Translation initiation factor eIF4E3 (NCU09546) in Neurospora crassa

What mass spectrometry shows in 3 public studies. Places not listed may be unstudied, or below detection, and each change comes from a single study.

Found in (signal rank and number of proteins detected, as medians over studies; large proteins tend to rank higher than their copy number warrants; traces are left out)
* cultured cells | rank 1100 of 3200 (2 studies, 1000 to 1200)
* mycelium | rank 2000 of 3600 (1 study)
* conidia | rank 2100 of 3600 (1 study)